Title: pycA (Pyruvate carboxylase), Clostridioides difficile [Q18CA4]

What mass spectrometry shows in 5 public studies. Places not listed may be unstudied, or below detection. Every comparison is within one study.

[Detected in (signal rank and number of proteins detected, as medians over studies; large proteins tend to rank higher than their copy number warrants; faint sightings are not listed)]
* spores: rank 38 of 1100 (1 study)
* cultured cells (Clostridioides difficile with Agathobacter rectalis): rank 160 of 1700 (1 study)
* cultured cells: rank 230 of 1600 (3 studies, 86 to 830)

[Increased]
* co-culture with Agathobacter rectalis vs mono-culture [Clostridioides difficile 630 grown anaerobically in mGAM medium]: 1.6-fold (n=4)

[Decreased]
* spores vs vegetative cells [spores of Clostridioides difficile 630 vs vegetative cells of Clostridioides difficile 630 grown in culture]: 4-fold (n=3)